# Drosophila melanogaster Polr2D DNA-directed RNA polymerase II subunit Rpb4

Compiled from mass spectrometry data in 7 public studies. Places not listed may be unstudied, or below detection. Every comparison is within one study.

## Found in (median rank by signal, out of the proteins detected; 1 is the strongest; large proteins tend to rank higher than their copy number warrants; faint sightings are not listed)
  larva — no. 710 of 5100 (2 studies, 410 to 1000)
  prepupa — no. 850 of 6900 (1 study)
  preblastoderm embryo extract — no. 1400 of 2500 (1 study)
  testis — no. 3500 of 5700 (1 study)

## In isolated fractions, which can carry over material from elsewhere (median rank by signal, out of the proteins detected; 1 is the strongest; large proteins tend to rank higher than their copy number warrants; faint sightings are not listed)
  embryo, nucleus — no. 520 of 3600 (1 study)
  embryo, nuclear matrix — no. 350 of 1300 (1 study)

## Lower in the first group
  P. entomophila infection (16 h) vs uninfected — dissected guts of adult male Drosophila melanogaster — 1.5-fold (n=5)